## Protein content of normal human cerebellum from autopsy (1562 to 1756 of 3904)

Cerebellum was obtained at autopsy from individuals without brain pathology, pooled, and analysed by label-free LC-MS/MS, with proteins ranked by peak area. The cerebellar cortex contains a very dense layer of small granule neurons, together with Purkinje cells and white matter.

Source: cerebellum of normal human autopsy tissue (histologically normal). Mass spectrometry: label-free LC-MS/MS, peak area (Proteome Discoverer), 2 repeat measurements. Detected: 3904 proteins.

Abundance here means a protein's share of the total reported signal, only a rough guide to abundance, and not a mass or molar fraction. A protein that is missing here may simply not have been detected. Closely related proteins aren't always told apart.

| rank | gene | accession | protein | amount (ppm) |
| --- | --- | --- | --- | --- |
| 1562 | VPS51 | Q9UID3 | Vacuolar protein sorting-associated protein 51 homolog | 37 |
| 1563 | RBM14 | Q96PK6 | RNA-binding protein 14 | 37 |
| 1564 | AGO1 | Q9UL18 | Protein argonaute-1 | 37 |
| 1565 | AIP | O00170 | AH receptor-interacting protein | 37 |
| 1566 | HSPA12B | Q96MM6 | Heat shock 70 kDa protein 12B | 37 |
| 1567 | TNPO1 | Q92973 | Transportin-1 | 37 |
| 1568 | PLCD1 | P51178 | 1-phosphatidylinositol 4,5-bisphosphate phosphodiesterase delta-1 | 36 |
| 1569 | FMNL3 | Q8IVF7 | Formin-like protein 3 | 36 |
| 1570 | SGTA | O43765 | Small glutamine-rich tetratricopeptide repeat-containing protein alpha | 36 |
| 1571 | AGAP3 | Q96P47 | Arf-GAP with GTPase, ANK repeat and PH domain-containing protein 3 | 36 |
| 1572 | EIF3A | Q14152 | Eukaryotic translation initiation factor 3 subunit A | 36 |
| 1573 | PDIA4 | P13667 | Protein disulfide-isomerase A4 | 36 |
| 1574 | RPL22 | P35268 | Large ribosomal subunit protein eL22 | 36 |
| 1575 | CHGB | P05060 | Secretogranin-1 | 36 |
| 1576 | BIN2 | Q9UBW5 | Bridging integrator 2 | 36 |
| 1577 | RPS16 | P62249 | Small ribosomal subunit protein uS9 | 36 |
| 1578 | GET3 | O43681 | ATPase GET3 | 36 |
| 1579 | TIMM9 | Q9Y5J7 | Mitochondrial import inner membrane translocase subunit Tim9 | 36 |
| 1580 | PRUNE2 | Q8WUY3 | Protein prune homolog 2 | 36 |
| 1581 | PREPL | Q4J6C6 | Prolyl endopeptidase-like | 36 |
| 1582 | RAB31 | Q13636 | Ras-related protein Rab-31 | 36 |
| 1583 | CORO1B | Q9BR76 | Coronin-1B | 36 |
| 1584 | AGO4 | Q9HCK5 | Protein argonaute-4 | 36 |
| 1585 | AGO3 | Q9H9G7 | Protein argonaute-3 | 36 |
| 1586 | RPS18 | P62269 | Small ribosomal subunit protein uS13 | 36 |
| 1587 | SUB1 | P53999 | Activated RNA polymerase II transcriptional coactivator p15 | 36 |
| 1588 | XPO1 | O14980 | Exportin-1 | 36 |
| 1589 | PTPRF | P10586 | Receptor-type tyrosine-protein phosphatase F | 36 |
| 1590 | PPFIA4 | O75335 | Liprin-alpha-4 | 36 |
| 1591 | TRIM3 | O75382 | Tripartite motif-containing protein 3 | 36 |
| 1592 | TMEM33 | P57088 | Transmembrane protein 33 | 36 |
| 1593 | RUVBL2 | Q9Y230 | RuvB-like 2 | 36 |
| 1594 | EPN1 | Q9Y6I3 | Epsin-1 | 36 |
| 1595 | DYNC1I2 | Q13409 | Cytoplasmic dynein 1 intermediate chain 2 | 36 |
| 1596 | RPS11 | P62280 | Small ribosomal subunit protein uS17 | 36 |
| 1597 | HINT3 | Q9NQE9 | Adenosine 5'-monophosphoramidase HINT3 | 36 |
| 1598 | RPL3 | P39023 | Large ribosomal subunit protein uL3 | 36 |
| 1599 | DDAH2 | O95865 | Putative hydrolase DDAH2 | 35 |
| 1600 | VARS1 | P26640 | Valine--tRNA ligase | 35 |
| 1601 | SLC7A5 | Q01650 | Large neutral amino acids transporter small subunit 1 | 35 |
| 1602 | SLC44A2 | Q8IWA5 | Choline transporter-like protein 2 | 35 |
| 1603 | LAP3 | P28838 | Cytosol aminopeptidase | 35 |
| 1604 | POLR2J2 | Q9GZM3 | DNA-directed RNA polymerase II subunit RPB11-b1 | 35 |
| 1605 | SAP18 | O00422 | Histone deacetylase complex subunit SAP18 | 35 |
| 1606 | INPP1 | P49441 | Inositol polyphosphate 1-phosphatase | 35 |
| 1607 | EIF5 | P55010 | Eukaryotic translation initiation factor 5 | 35 |
| 1608 | CHORDC1 | Q9UHD1 | Cysteine and histidine-rich domain-containing protein 1 | 35 |
| 1609 | FMR1 | Q06787 | Fragile X messenger ribonucleoprotein 1 | 35 |
| 1610 | GDAP1L1 | Q96MZ0 | Ganglioside-induced differentiation-associated protein 1-like 1 | 35 |
| 1611 | LCK | P06239 | Tyrosine-protein kinase Lck | 35 |
| 1612 | PLCD3 | Q8N3E9 | 1-phosphatidylinositol 4,5-bisphosphate phosphodiesterase delta-3 | 35 |
| 1613 | EFHD2 | Q96C19 | EF-hand domain-containing protein D2 | 35 |
| 1614 | PSMC1 | P62191 | 26S proteasome regulatory subunit 4 | 35 |
| 1615 | AUH | Q13825 | Methylglutaconyl-CoA hydratase, mitochondrial | 35 |
| 1616 | TLN2 | Q9Y4G6 | Talin-2 | 35 |
| 1617 | DPY30 | Q9C005 | Protein dpy-30 homolog | 35 |
| 1618 | DNAJC8 | O75937 | DnaJ homolog subfamily C member 8 | 35 |
| 1619 | RPE | Q96AT9 | Ribulose-phosphate 3-epimerase | 35 |
| 1620 | FBL | P22087 | rRNA 2'-O-methyltransferase fibrillarin | 35 |
| 1621 | PSMD2 | Q13200 | 26S proteasome non-ATPase regulatory subunit 2 | 34 |
| 1622 | GRM1 | Q13255 | Metabotropic glutamate receptor 1 | 34 |
| 1623 | TIMM50 | Q3ZCQ8 | Mitochondrial import inner membrane translocase subunit TIM50 | 34 |
| 1624 | KIF2A | O00139 | Kinesin-like protein KIF2A | 34 |
| 1625 | UBE2O | Q9C0C9 | (E3-independent) E2 ubiquitin-conjugating enzyme | 34 |
| 1626 | GGH | Q92820 | Gamma-glutamyl hydrolase | 34 |
| 1627 | TMEM11 | P17152 | Transmembrane protein 11, mitochondrial | 34 |
| 1628 | ADPRS | Q9NX46 | ADP-ribosylhydrolase ARH3 | 34 |
| 1629 | LSM8 | O95777 | U6 snRNA-associated Sm-like protein LSm8 | 34 |
| 1630 | HSD11B1 | P28845 | 11-beta-hydroxysteroid dehydrogenase 1 | 34 |
| 1631 | DAB2IP | Q5VWQ8 | Disabled homolog 2-interacting protein | 34 |
| 1632 | CACNB1 | Q02641 | Voltage-dependent L-type calcium channel subunit beta-1 | 34 |
| 1633 | CNTN2 | Q02246 | Contactin-2 | 34 |
| 1634 | PPFIA2 | O75334 | Liprin-alpha-2 | 34 |
| 1635 | NDUFAF4 | Q9P032 | NADH dehydrogenase [ubiquinone] 1 alpha subcomplex assembly factor 4 | 34 |
| 1636 | CUL3 | Q13618 | Cullin-3 | 34 |
| 1637 | FMC1 | Q96HJ9 | Protein FMC1 homolog | 34 |
| 1638 | EHD2 | Q9NZN4 | EH domain-containing protein 2 | 34 |
| 1639 | SHANK1 | Q9Y566 | SH3 and multiple ankyrin repeat domains protein 1 | 34 |
| 1640 | SCN2B | O60939 | Sodium channel regulatory subunit beta-2 | 34 |
| 1641 | FRMD4B | Q9Y2L6 | FERM domain-containing protein 4B | 34 |
| 1642 | APP | P05067 | Amyloid-beta precursor protein | 34 |
| 1643 | AGO2 | Q9UKV8 | Protein argonaute-2 | 33 |
| 1644 | DNAJC25 | Q9H1X3 | DnaJ homolog subfamily C member 25 | 33 |
| 1645 | SRP14 | P37108 | Signal recognition particle 14 kDa protein | 33 |
| 1646 | CPNE2 | Q96FN4 | Copine-2 | 33 |
| 1647 | SH3BGRL3 | Q9H299 | SH3 domain-binding glutamic acid-rich-like protein 3 | 33 |
| 1648 | NUDT16L1 | Q9BRJ7 | Tudor-interacting repair regulator protein | 33 |
| 1649 | TMEM43 | Q9BTV4 | Transmembrane protein 43 | 33 |
| 1650 | SF3A1 | Q15459 | Splicing factor 3A subunit 1 | 33 |
| 1651 | ECHDC1 | Q9NTX5 | Ethylmalonyl-CoA decarboxylase | 33 |
| 1652 | PTGR3 | Q8N4Q0 | Prostaglandin reductase 3 | 33 |
| 1653 | TMSB10 | P63313 | Thymosin beta-10 | 33 |
| 1654 | HAX1 | O00165 | HCLS1-associated protein X-1 | 33 |
| 1655 | NUDC | Q9Y266 | Nuclear migration protein nudC | 33 |
| 1656 | CASKIN1 | Q8WXD9 | Caskin-1 | 33 |
| 1657 | MBLAC2 | Q68D91 | Acyl-coenzyme A thioesterase MBLAC2 | 33 |
| 1658 | CLDN11 | O75508 | Claudin-11 | 33 |
| 1659 | RBM4 | Q9BWF3 | RNA-binding protein 4 | 33 |
| 1660 | TCERG1 | O14776 | Transcription elongation regulator 1 | 33 |
| 1661 | RAB9B | Q9NP90 | Ras-related protein Rab-9B | 33 |
| 1662 | PRKRA | O75569 | Interferon-inducible double-stranded RNA-dependent protein kinase activator A | 33 |
| 1663 | TSC22D1 | Q15714 | TSC22 domain family protein 1 | 33 |
| 1664 | SNRPD2 | P62316 | Small nuclear ribonucleoprotein Sm D2 | 33 |
| 1665 | PGP | A6NDG6 | Glycerol-3-phosphate phosphatase | 33 |
| 1666 | LCP1 | P13796 | Plastin-2 | 33 |
| 1667 | FECH | P22830 | Ferrochelatase, mitochondrial | 33 |
| 1668 | MYO18A | Q92614 | Unconventional myosin-XVIIIa | 33 |
| 1669 | CP | P00450 | Ceruloplasmin | 33 |
| 1670 | MICAL3 | Q7RTP6 | [F-actin]-monooxygenase MICAL3 | 33 |
| 1671 | PSMB3 | P49720 | Proteasome subunit beta type-3 | 33 |
| 1672 | CACNA2D2 | Q9NY47 | Voltage-dependent calcium channel subunit alpha-2/delta-2 | 32 |
| 1673 | SRRM2 | Q9UQ35 | Serine/arginine repetitive matrix protein 2 | 32 |
| 1674 | CD200 | P41217 | OX-2 membrane glycoprotein | 32 |
| 1675 | NIT2 | Q9NQR4 | Omega-amidase NIT2 | 32 |
| 1676 | BAG6 | P46379 | Large proline-rich protein BAG6 | 32 |
| 1677 | GABRG2 | P18507 | Gamma-aminobutyric acid receptor subunit gamma-2 | 32 |
| 1678 | DGKE | P52429 | Diacylglycerol kinase epsilon | 32 |
| 1679 | IPO7 | O95373 | Importin-7 | 32 |
| 1680 | TMCO1 | Q9UM00 | Calcium load-activated calcium channel | 32 |
| 1681 | RTN3 | O95197 | Reticulon-3 | 32 |
| 1682 | TKFC | Q3LXA3 | Triokinase/FMN cyclase | 32 |
| 1683 | VPS4A | Q9UN37 | Vacuolar protein sorting-associated protein 4A | 32 |
| 1684 | HIBCH | Q6NVY1 | 3-hydroxyisobutyryl-CoA hydrolase, mitochondrial | 32 |
| 1685 | PADI2 | Q9Y2J8 | Protein-arginine deiminase type-2 | 32 |
| 1686 | CNN3 | Q15417 | Calponin-3 | 32 |
| 1687 | NDUFAB1 | O14561 | Acyl carrier protein, mitochondrial | 32 |
| 1688 | ENPP6 | Q6UWR7 | Glycerophosphocholine cholinephosphodiesterase ENPP6 | 32 |
| 1689 | EPS8L2 | Q9H6S3 | Epidermal growth factor receptor kinase substrate 8-like protein 2 | 32 |
| 1690 | SEC31A | O94979 | Protein transport protein Sec31A | 32 |
| 1691 | PSMB5 | P28074 | Proteasome subunit beta type-5 | 32 |
| 1692 | NME3 | Q13232 | Nucleoside diphosphate kinase 3 | 32 |
| 1693 | RPS6KA1 | Q15418 | Ribosomal protein S6 kinase alpha-1 | 32 |
| 1694 | PDCD5 | O14737 | Programmed cell death protein 5 | 32 |
| 1695 | MCCC2 | Q9HCC0 | Methylcrotonoyl-CoA carboxylase beta chain, mitochondrial | 32 |
| 1696 | LAMTOR5 | O43504 | Ragulator complex protein LAMTOR5 | 32 |
| 1697 | COQ8A | Q8NI60 | Atypical kinase COQ8A, mitochondrial | 32 |
| 1698 | PSMC5 | P62195 | 26S proteasome regulatory subunit 8 | 31 |
| 1699 | KCNA1 | Q09470 | Potassium voltage-gated channel subfamily A member 1 | 31 |
| 1700 | KIF21A | Q7Z4S6 | Kinesin-like protein KIF21A | 31 |
| 1701 | HOMER2 | Q9NSB8 | Homer protein homolog 2 | 31 |
| 1702 | ARHGAP26 | Q9UNA1 | Rho GTPase-activating protein 26 | 31 |
| 1703 | GLYR1 | Q49A26 | Cytokine-like nuclear factor N-PAC | 31 |
| 1704 | GABRA1 | P14867 | Gamma-aminobutyric acid receptor subunit alpha-1 | 31 |
| 1705 | EML6 | Q6ZMW3 | Echinoderm microtubule-associated protein-like 6 | 31 |
| 1706 | SRGAP1 | Q7Z6B7 | SLIT-ROBO Rho GTPase-activating protein 1 | 31 |
| 1707 | HGS | O14964 | Hepatocyte growth factor-regulated tyrosine kinase substrate | 31 |
| 1708 | CELF2 | O95319 | CUGBP Elav-like family member 2 | 31 |
| 1709 | RPL34 | P49207 | Large ribosomal subunit protein eL34 | 31 |
| 1710 | DDX3Y | O15523 | ATP-dependent RNA helicase DDX3Y | 31 |
| 1711 | SNRPD1 | P62314 | Small nuclear ribonucleoprotein Sm D1 | 31 |
| 1712 | NQO1 | P15559 | NAD(P)H dehydrogenase [quinone] 1 | 31 |
| 1713 | C9 | P02748 | Complement component C9 | 31 |
| 1714 | BCKDHA | P12694 | 2-oxoisovalerate dehydrogenase subunit alpha, mitochondrial | 31 |
| 1715 | BANF1 | O75531 | Barrier-to-autointegration factor | 31 |
| 1716 | ATL1 | Q8WXF7 | Atlastin-1 | 31 |
| 1717 | ATP6V1G2 | O95670 | V-type proton ATPase subunit G 2 | 31 |
| 1718 | GPR37L1 | O60883 | G-protein coupled receptor 37-like 1 | 31 |
| 1719 | ERP44 | Q9BS26 | Endoplasmic reticulum resident protein 44 | 31 |
| 1720 | PSMF1 | Q92530 | Proteasome inhibitor PI31 subunit | 30 |
| 1721 | ARMC1 | Q9NVT9 | Armadillo repeat-containing protein 1 | 30 |
| 1722 | CAT | P04040 | Catalase | 30 |
| 1723 | MAT1A | Q00266 | S-adenosylmethionine synthase isoform type-1 | 30 |
| 1724 | KARS1 | Q15046 | Lysine--tRNA ligase | 30 |
| 1725 | PPIL3 | Q9H2H8 | Peptidyl-prolyl cis-trans isomerase-like 3 | 30 |
| 1726 | PFDN6 | O15212 | Prefoldin subunit 6 | 30 |
| 1727 | COPZ1 | P61923 | Coatomer subunit zeta-1 | 30 |
| 1728 | STAM | Q92783 | Signal transducing adapter molecule 1 | 30 |
| 1729 | NQO2 | P16083 | Ribosyldihydronicotinamide dehydrogenase [quinone] | 30 |
| 1730 | ERGIC1 | Q969X5 | Endoplasmic reticulum-Golgi intermediate compartment protein 1 | 30 |
| 1731 | PFN2 | P35080 | Profilin-2 | 30 |
| 1732 | USP13 | Q92995 | Ubiquitin carboxyl-terminal hydrolase 13 | 30 |
| 1733 | SEC14L2 | O76054 | SEC14-like protein 2 | 30 |
| 1734 | GNG7 | O60262 | Guanine nucleotide-binding protein G(I)/G(S)/G(O) subunit gamma-7 | 30 |
| 1735 | FGF12 | P61328 | Fibroblast growth factor 12 | 30 |
| 1736 | USO1 | O60763 | General vesicular transport factor p115 | 30 |
| 1737 | SCN9A | Q15858 | Sodium channel protein type 9 subunit alpha | 30 |
| 1738 | SCN4A | P35499 | Sodium channel protein type 4 subunit alpha | 30 |
| 1739 | ALAD | P13716 | Delta-aminolevulinic acid dehydratase | 30 |
| 1740 | ACSL3 | O95573 | Fatty acid CoA ligase Acsl3 | 30 |
| 1741 | RPS6KA2 | Q15349 | Ribosomal protein S6 kinase alpha-2 | 30 |
| 1742 | BLMH | Q13867 | Bleomycin hydrolase | 30 |
| 1743 | PPP1R1B | Q9UD71 | Protein phosphatase 1 regulatory subunit 1B | 30 |
| 1744 | GPR158 | Q5T848 | Metabotropic glycine receptor | 29 |
| 1745 | UBA5 | Q9GZZ9 | Ubiquitin-like modifier-activating enzyme 5 | 29 |
| 1746 | MARS1 | P56192 | Methionine--tRNA ligase, cytoplasmic | 29 |
| 1747 | SCO1 | O75880 | Protein SCO1 homolog, mitochondrial | 29 |
| 1748 | OMG | P23515 | Oligodendrocyte-myelin glycoprotein | 29 |
| 1749 | AP1G1 | O43747 | AP-1 complex subunit gamma-1 | 29 |
| 1750 | GLRX5 | Q86SX6 | Glutaredoxin-related protein 5, mitochondrial | 29 |
| 1751 | KCNA2 | P16389 | Potassium voltage-gated channel subfamily A member 2 | 29 |
| 1752 | IQGAP1 | P46940 | Ras GTPase-activating-like protein IQGAP1 | 29 |
| 1753 | RPL24 | P83731 | Large ribosomal subunit protein eL24 | 29 |
| 1754 | ITGAV | P06756 | Integrin alpha-V | 29 |
| 1755 | CZIB | Q9NWV4 | CXXC motif containing zinc binding protein | 29 |
| 1756 | EIF3K | Q9UBQ5 | Eukaryotic translation initiation factor 3 subunit K | 29 |